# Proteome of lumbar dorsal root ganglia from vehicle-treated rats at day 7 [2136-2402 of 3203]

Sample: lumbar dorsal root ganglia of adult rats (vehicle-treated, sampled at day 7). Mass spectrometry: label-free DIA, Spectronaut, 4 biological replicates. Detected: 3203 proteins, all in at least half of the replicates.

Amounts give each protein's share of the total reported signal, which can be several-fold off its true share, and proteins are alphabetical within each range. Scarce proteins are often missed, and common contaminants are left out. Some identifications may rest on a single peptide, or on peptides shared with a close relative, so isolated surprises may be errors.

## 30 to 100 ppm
- Abcb1a Multidrug resistance protein 1a [Q9JK64]
- Abcf2 ATP-binding cassette subfamily F member 2 [A0A096MIV5]
- Abi3bp ABI family member 3-binding protein [F1M0R2]
- Acadsb Short/branched chain specific acyl-CoA dehydrogenase, mitochondrial [P70584]
- Acot13 Acyl-CoA thioesterase 13 [D3ZA93]
- Acsl3 Fatty acid CoA ligase Acsl3 [Q63151]
- Actn3 Actinin alpha 3 [Q8R4I6]
- Adam23 ADAM metallopeptidase domain 23 [D3ZT36]
- Afap1l2 Actin filament-associated protein 1-like 2 [F1M5W8]
- Agap3 ArfGAP with GTPase domain, ankyrin repeat and PH domain 3 [A0A0G2JZ83]
- Agfg1 Arf-GAP domain and FG repeat-containing protein 1 [Q4KLH5]
- Agpat3 1-acylglycerol-3-phosphate O-acyltransferase 3 [G3V648]
- Agrn Agrin [P25304]
- Akt1s1 AKT1 substrate 1 [D3ZH75]
- Aldh18a1 Delta-1-pyrroline-5-carboxylate synthase [D3ZIE9]
- Aldh1a2 Retinal dehydrogenase 2 [Q63639]
- Ank2 Ankyrin 2 [F1LM42]
- Anp32e Acidic leucine-rich nuclear phosphoprotein 32 family member E [Q5XIE0]
- Arl2 ADP-ribosylation factor-like protein 2 [O08697]
- Atox1 Copper transport protein ATOX1 [Q9WUC4]
- Atp2b2 Plasma membrane calcium-transporting ATPase 2 [P11506]
- Atp6v1d ATPase H+-transporting V1 subunit D [Q6P503]
- Atxn2l Ataxin 2-like [A0A0G2JYE0]
- Bax Apoptosis regulator BAX [G3V8T9]
- Bdh1 D-beta-hydroxybutyrate dehydrogenase, mitochondrial [P29147]
- Bola2 BolA family member 2 [D4A9P7]
- C8g Complement C8 gamma chain [D3ZPI8]
- Cab39l Calcium-binding protein 39-like [Q5XIJ7]
- Cacnb3 Voltage-dependent L-type calcium channel subunit beta-3 [P54287]
- Card19 Caspase recruitment domain family, member 19 [A0A0G2K7J6]
- Cars2 Cysteinyl-tRNA synthetase 2, mitochondrial [B2GV57]
- Cd44 CD44 antigen [P26051]
- Cdc42ep4 CDC42 effector protein (Rho GTPase binding) 4 (Predicted), isoform CRA_a [B1WC33]
- Cdv3 Protein CDV3 homolog [Q5XIM5]
- Cenpv Centromere protein V [D4A9A3]
- Cep170b Centrosomal protein 170B [D4A1G8]
- Cfap410 Cilia and flagella-associated protein 410 [Q5RKG5]
- Chmp3 Charged multivesicular body protein 3 [Q8CGS4]
- Cldn19 Claudin-19 [Q5QT56]
- Clip1 CAP-Gly domain-containing linker protein 1 [Q9JK25]
- Clpb Caseinolytic peptidase B protein homolog [A0A0G2K3V9]
- Coasy Coenzyme A synthase [Q5XIA5]
- Cog3 Component of oligomeric golgi complex 3 [Q5XHZ8]
- Cog4 Component of oligomeric golgi complex 4 [D3ZZM3]
- Colgalt1 Collagen beta(1-O)galactosyltransferase 1 [B1H282]
- Cops6 COP9 (Constitutive photomorphogenic) homolog, subunit 6 (Arabidopsis thaliana) (Predicted), isoform CRA_a [D3ZI16]
- Crip1 Cysteine-rich protein 1 [P63255]
- Ctps1 CTP synthase [B1WC02]
- D2hgdh D-2-hydroxyglutarate dehydrogenase, mitochondrial [P84850]
- Ddx46 Probable ATP-dependent RNA helicase DDX46 [Q62780]
- Deptor DEP domain-containing MTOR-interacting protein [F1M8Y4]
- Dhcr24 Delta(24)-sterol reductase [Q5BQE6]
- Dmtn Dematin actin-binding protein [B2GUY4]
- Dnaja2 DnaJ (Hsp40) homolog, subfamily A, member 2 [Q5M9H7]
- Dnajb14 DnaJ heat shock protein family (Hsp40) member B14 [A0A0G2JTM9]
- Dnajb4 DnaJ (Hsp40) homolog, subfamily B, member 4 [Q5XIP0]
- Dnajc6 DnaJ heat shock protein family (Hsp40) member C6 [A0A0G2JY26]
- Dock7 Dedicator of cytokinesis 7 [A0A0G2K3H2]
- Dpm1 Dolichol-phosphate mannosyltransferase subunit 1 [D4A8N1]
- Ecpas Ecm29 proteasome adaptor and scaffold [F1M446]
- Edc3 Enhancer of mRNA-decapping 3 [F1M7Z1]
- Eepd1 Endonuclease/exonuclease/phosphatase family domain-containing protein 1 [Q5XI74]
- Efemp2 EGF-containing fibulin extracellular matrix protein 2 [A0A0G2K2R5]
- Efnb1 Ephrin B1, isoform CRA_a [Q6P7B6]
- Eif2b3 Translation initiation factor eIF2B subunit gamma [P70541]
- Elp1 Elongator complex protein 1 [F1LP76]
- Emb Embigin [O88775]
- Emd Emd protein [Q6PCU4]
- Epb41l1 Erythrocyte membrane protein band 4.1-like 1 [A0A0G2K0F3]
- Epn1 Epsin-1 [O88339]
- Epn2 Epsin-2 [A0A0G2JXY9]
- Erc1 ELKS/Rab6-interacting/CAST family member 1 [Q811U3]
- Erlec1 Endoplasmic reticulum lectin 1 [D3ZF97]
- Exoc8 Exocyst complex component 8 [O54924]
- F1M4I1 Uncharacterized protein
- Fads2 Acyl-CoA 6-desaturase [Q9Z122]
- Fam114a1 Family with sequence similarity 114, member A1 [D4A777]
- Fam3c Protein FAM3C [Q810F4]
- Fam98a Protein FAM98A [Q5FWT1]
- Fbl rRNA 2'-O-methyltransferase fibrillarin [P22509]
- Fbln1 Fibulin-1 [D3ZQ25]
- Fdxr NADPH:adrenodoxin oxidoreductase, mitochondrial [P56522]
- Fhit Bis(5'-adenosyl)-triphosphatase [Q9JIX3]
- Fkbp10 Peptidylprolyl isomerase [Q5U2V1]
- Fsd1l Fibronectin type III and SPRY domain-containing 1-like [A0A0G2JZ60]
- Fubp1 Far upstream element-binding protein 1 [Q32PX7]
- Gabbr1 Gamma-aminobutyric acid type B receptor subunit 1 [Q9Z0U4]
- Galk1 Galactokinase 1 [Q5RKH2]
- Gatm Glycine amidinotransferase, mitochondrial [P50442]
- Gbe1 Glucan (1,4-alpha-), branching enzyme 1 [A0A096MIX1]
- Gde1 Glycerophosphodiester phosphodiesterase 1 [Q9JL55]
- Gfm1 Elongation factor G, mitochondrial [Q07803]
- Gjb1 Gap junction beta-1 protein [P08033]
- Gk Glycerol kinase [Q63060]
- Glipr2 GLI pathogenesis-related 2 [F1M5V2]
- Gmpr2 GMP reductase [A0A0G2JX25]
- Gmps GMP synthase [glutamine-hydrolyzing] [Q4V7C6]
- Gna13 Guanine nucleotide-binding protein subunit alpha-13 [Q6Q7Y5]
- Gnb4 Guanine nucleotide-binding protein subunit beta-4 [O35353]
- Gnpda2 Glucosamine-6-phosphate isomerase [B5DEZ6]
- Gpc1 Glypican-1 [P35053]
- Hip1 Huntingtin interacting protein 1, isoform CRA_a [G3V8Y8]
- Hmgb3 Hmgb3 protein [B0BN99]
- Hspa13 Heat shock 70 kDa protein 13 [O35162]
- ifitm3 Interferon-induced transmembrane protein 3 [P26376]
- Impact Protein IMPACT [Q5GFD9]
- Isyna1 Inositol-3-phosphate synthase 1 [Q6AYK3]
- Itih1 Inter-alpha trypsin inhibitor, heavy chain 1 [B2RYM3]
- Itih2 Inter-alpha-trypsin inhibitor heavy chain 2 [D3ZFH5]
- Kcnab1 Voltage-gated potassium channel subunit beta-1 [P63144]
- Kif2a Kinesin-like protein KIF2A [Q9WV63]
- Kifap3 Kinesin-associated protein 3 [A0A0G2K0P1]
- Kpna1 Importin subunit alpha-5 [P83953]
- Kyat3 Kynurenine--oxoglutarate transaminase 3 [Q58FK9]
- L1cam Neural cell adhesion molecule L1 [A0A0G2KA95]
- Lamc3 Laminin subunit gamma 3 [A0A0G2K023]
- Larp1 La ribonucleoprotein domain family, member 1 [F1M062]
- Larp4b La ribonucleoprotein domain family, member 4B [A0A0G2K4I2]
- Lgmn Legumain [Q9R0J8]
- Lmf2 Lipase maturation factor 2 [A1L1J9]
- Lrch3 Leucine-rich repeats and calponin homology domain-containing 3 [D3ZWD1]
- Lrrc57 Leucine-rich repeat-containing protein 57 [Q5FVI3]
- Lsm2 U6 snRNA-associated Sm-like protein LSm2 [A0A0G2K8Q7]
- Luc7l3 LUC7-like 3 pre-mRNA-splicing factor [D3ZFB2]
- Lypla1 Acyl-protein thioesterase 1 [P70470]
- Magt1 Magnesium transporter protein 1 [A0A0G2K5G6]
- Mapk10 Mitogen-activated protein kinase 10 [P49187]
- Mbnl1 Muscleblind-like-splicing regulator 1 [A0A0G2JX72]
- Mindy3 MINDY lysine 48 deubiquitinase 3 [D3Z916]
- Mpi Mannose-6-phosphate isomerase [Q68FX1]
- Msrb2 Methionine-R-sulfoxide reductase B2, mitochondrial [Q4FZX5]
- Mta2 Metastasis-associated 1 family, member 2 [B2GV01]
- Mtmr6 Phosphatidylinositol-3,5-bisphosphate 3-phosphatase MTMR6 [A0A0G2JXT6]
- Ncam2 Neural cell adhesion molecule 2 [A0A0G2K7P9]
- Nceh1 Neutral cholesterol ester hydrolase 1 [B2GV54]
- Nckap1 Nck-associated protein 1 [P55161]
- Nebl Nebulette [A0A0G2JWS2]
- Nf1 Neurofibromin [P97526]
- Nqo1 NAD(P)H dehydrogenase [quinone] 1 [P05982]
- Nrdc Nardilysin [P47245]
- Nt5c2 Cytosolic purine 5'-nucleotidase [D3ZMY7]
- Nt5dc3 5'-nucleotidase domain-containing 3 [D3ZAI6]
- Nt5e 5'-nucleotidase [P21588]
- Nxn Nucleoredoxin [D4A0M2]
- Ociad1 OCIA domain-containing protein 1 [Q5XIG4]
- Oga Protein O-GlcNAcase [Q8VIJ5]
- Oxsr1 Oxidative stress-responsive kinase 1 [D3ZUC9]
- P2rx7 P2X purinoceptor 7 [Q64663]
- P4ha1 Prolyl 4-hydroxylase subunit alpha-1 [P54001]
- Pabpn1 Poly(A) binding protein, nuclear 1, isoform CRA_a [G3V7Z8]
- Pacs2 Phosphofurin acidic cluster sorting protein 2 [D3ZJG4]
- Pacsin3 Protein kinase C and casein kinase substrate in neurons 3 [G3V9N7]
- Paics Bifunctional phosphoribosylaminoimidazole carboxylase/phosphoribosylaminoimidazole succinocarboxamide synthetase [P51583]
- Papss1 3'-phosphoadenosine 5'-phosphosulfate synthase 1 [A0A0G2K0L0]
- Pdlim5 PDZ and LIM domain protein 5 [Q62920]
- Pdlim7 PDZ and LIM domain protein 7 [Q9Z1Z9]
- Pea15 Astrocytic phosphoprotein PEA-15 [Q5U318]
- Pef1 Peflin [Q641Z8]
- Pgp Glycerol-3-phosphate phosphatase [D3ZDK7]
- Phldb1 Pleckstrin homology-like domain family B member 1 [A0A0G2JV32]
- Pip4p1 Type 1 phosphatidylinositol 4,5-bisphosphate 4-phosphatase [Q5PPM8]
- Pithd1 PITH domain-containing 1 [D4ABS5]
- Pitpnm2 Phosphatidylinositol transfer protein, membrane-associated 2 [A0A0G2JW50]
- Pitrm1 Pitrilysin metallopeptidase 1 [A0A0G2K6D5]
- Plekhd1 Pleckstrin homology domain-containing family D member 1 [B1WBU8]
- Pmm1 Phosphomannomutase [Q5RK25]
- Pnma2 PNMA family member 2 [D4A068]
- Pnpt1 Polyribonucleotide nucleotidyltransferase 1 [G3V6G7]
- Poldip2 DNA polymerase delta-interacting protein 2 [E9PT51]
- Polr2b DNA-directed RNA polymerase subunit beta [G3V8Y5]
- Ppid Peptidyl-prolyl cis-trans isomerase D [Q6DGG0]
- Ppm1f Protein phosphatase 1F [Q9WVR7]
- Ppm1g Protein phosphatase 1G [F1LNI5]
- Ppp1r2 Protein phosphatase inhibitor 2 [P50411]
- Ppp6c Serine/threonine-protein phosphatase 6 catalytic subunit [Q64620]
- Prkaca Protein kinase, cAMP-dependent, catalytic, alpha [A1L1M0]
- Prkar1a cAMP-dependent protein kinase type I-alpha regulatory subunit [P09456]
- Prpf31 PRP31 pre-mRNA processing factor 31 homolog (Yeast) (Predicted) [D3ZI68]
- Prpf6 Pre-mRNA-processing factor 6 [A1A5S1]
- Prpf8 Pre-mRNA processing factor 8, isoform CRA_a [G3V6H2]
- Psip1 PC4 and SFRS1-interacting protein [Q812D1]
- Ptpn11 Tyrosine-protein phosphatase non-receptor type 11 [P41499]
- Ptpn23 Tyrosine-protein phosphatase non-receptor type 23 [O88902]
- Rab21 Ras-related protein Rab-21 [Q6AXT5]
- Rab9b RAB9B, member RAS oncogene family [D3ZP15]
- Rabl6 RAB, member RAS oncogene family-like 6 [D3ZKQ4]
- Rap1gap2 RAP1 GTPase-activating protein 2 [A0A0G2K0S7]
- Rbm25l1 RNA-binding motif protein 25-like 1 [D3Z8R4]
- Rela Transcription factor p65 [Q7TQN4]
- Rhot1 Mitochondrial Rho GTPase [A1L1L6]
- Ric8a Chaperone Ric-8A [Q80ZG1]
- Ro60 Ro60, Y RNA-binding protein [D3ZRN5]
- Rps6ka5 Ribosomal protein S6 kinase [A0A0G2K366]
- Rtraf RNA transcription, translation and transport factor [F7EMB2]
- S100a4 Protein S100-A4 [P05942]
- Scrib Scribble planar cell polarity protein [D3ZWS0]
- Sdhc Succinate dehydrogenase complex subunit C [Q641Z9]
- Sec13 Protein SEC13 homolog [Q5XFW8]
- Septin5 Septin-5 [Q9JJM9]
- Sf3a3 Splicing factor 3a, subunit 3 [Q4KLI7]
- Sgce Epsilon-sarcoglycan [Q6YAT4]
- Sgta Small glutamine-rich tetratricopeptide repeat-containing protein alpha [O70593]
- Sh3glb1 Endophilin-B1 [Q6AYE2]
- Siae Sialate O-acetylesterase [P82450]
- Skic8 Superkiller complex protein 8 [Q4V7A0]
- Slc25a22 Mitochondrial glutamate carrier 1 [A0A0G2K5L2]
- Slc43a1 Solute carrier family 43 member 1 [F7FL53]
- Slk STE20-like serine/threonine-protein kinase [O08815]
- Smap1 Small ArfGAP 1 [M0RC57]
- Snap23 Synaptosomal-associated protein 23 [O70377]
- Snf8 Vacuolar-sorting protein SNF8 [Q5RK19]
- Snrnp200 U5 small nuclear ribonucleoprotein 200 kDa helicase [F1LNJ2]
- Snrnp40 Small nuclear ribonucleoprotein U5 subunit 40 [D4A944]
- Snrpa Small nuclear ribonucleoprotein polypeptide A [Q5U214]
- Snx18 Sorting nexin [D3ZZ38]
- Snx6 Sorting nexin [B5DEY8]
- Spr Sepiapterin reductase [P18297]
- Sptbn2 Spectrin beta chain, non-erythrocytic 2 [Q9QWN8]
- Sqle Squalene monooxygenase [P52020]
- Src Proto-oncogene tyrosine-protein kinase Src [Q9WUD9]
- Srp54 Signal recognition particle subunit SRP54 [Q6AYB5]
- Srp9 Signal recognition particle 9 kDa protein [D4A511]
- Srsf4 Serine and arginine-rich-splicing factor 4 [G3V798]
- Ssbp1 Single-stranded DNA-binding protein, mitochondrial [P28042]
- Stambp STAM-binding protein [Q8R424]
- Steap4 Metalloreductase STEAP4 [Q4V8K1]
- Stom RCG45489, isoform CRA_a [Q5XI04]
- Stxbp3 Syntaxin binding protein 3, isoform CRA_a [Q99PV2]
- Supt16h SPT16 homolog, facilitates chromatin-remodeling subunit [D4A4J0]
- Syn2 Synapsin-2 [Q63537]
- Tbc1d13 TBC1 domain family, member 13 [D4AEG7]
- Tbc1d9b Similar to TBC1 domain family, member 8 [F1LRL4]
- Tbl2 RCG21429, isoform CRA_b [A0A096MJZ2]
- Tcea1 Transcription elongation factor A protein 1 [Q4KLL0]
- Thbs1 Thrombospondin 1 [M0R979]
- Tjp2 Tight junction protein 2 [Q3ZB99]
- Tmlhe Trimethyllysine dioxygenase, mitochondrial [Q91ZW6]
- Tmod3 RCG25684, isoform CRA_a [Q6AXW2]
- Tnpo2 Transportin 2 [D3ZER6]
- Tpd52 Tumor protein D52 [A0A0G2K865]
- Tpr Nucleoprotein TPR [F1MA98]
- Tprg1l Tumor protein p63-regulated gene 1-like protein [A8WCF8]
- Tra2a Tra2a protein [B1WC25]
- Tsg101 Tumor susceptibility gene 101 protein [Q6IRE4]
- Tspan15 Tetraspanin [M0R749]
- Tspan8 Tetraspanin [O55158]
- Ttl Tubulin tyrosine ligase [G3V8C8]
- Txnrd2 Thioredoxin reductase 2, mitochondrial [Q9Z0J5]
- Ubash3b Ubiquitin-associated and SH3 domain-containing, B [F1LV21]
- Ube4a Ubiquitin conjugation factor E4 A [Q6P7A2]
- Ube4b Ubiquitination factor E4B [F1M8V2]
- Uchl5 Ubiquitin carboxyl-terminal hydrolase [A0A0G2K2A5]
- Ufl1 E3 UFM1-protein ligase 1 [B2GV24]
- Ufsp2 Ufm1-specific protease 2 [Q5XIB4]
- Ugt8 2-hydroxyacylsphingosine 1-beta-galactosyltransferase [Q09426]
- Urod Uroporphyrinogen decarboxylase [B0BN55]
- Vamp7 Vesicle-associated membrane protein 7 [Q9JHW5]
- Vasp Vasodilator-stimulated phosphoprotein [A0A0G2K9C0]
- Vps16 Vacuolar protein sorting-associated protein 16 homolog [Q642A9]
- Vta1 Similar to RIKEN cDNA 1110059P08 [A0A096MKH2]
- Washc3 RCG48807, isoform CRA_a [D3ZKX1]
- Wdr44 WD repeat-containing protein 44 [Q9R037]
- Wdr48 WD repeat domain 48 [A0A0G2KAW5]
- Wfs1 Wolfram syndrome 1 homolog (Human) [E9PT53]
- Wipi1 WD repeat domain, phosphoinositide-interacting 1 [B2RYM2]
- Wnk1 Serine/threonine-protein kinase WNK1 [Q9JIH7]
- Zmpste24 CAAX prenyl protease [D4A5K6]